== Bacteroides thetaiotaomicron Malate dehydrogenase (mdh) [Q8A0W0] ==

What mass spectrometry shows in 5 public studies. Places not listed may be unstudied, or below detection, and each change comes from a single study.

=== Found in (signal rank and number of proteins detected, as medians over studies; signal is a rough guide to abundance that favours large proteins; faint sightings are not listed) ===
• cultured cells; rank 15 of 1900 (4 studies, 4 to 32)
• cultured cells (Bacteroides thetaiotaomicron with Agathobacter rectalis); rank 32 of 2000 (1 study)

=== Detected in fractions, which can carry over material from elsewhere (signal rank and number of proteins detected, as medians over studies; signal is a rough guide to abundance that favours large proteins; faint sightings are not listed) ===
• cultured cells, membranes; rank 300 of 3200 (1 study)

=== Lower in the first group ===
• rokA deletion in ppGpp0 background vs ppGpp0 alone — whole cells of Bacteroides thetaiotaomicron VPI-5482 — 1.5-fold (n=6)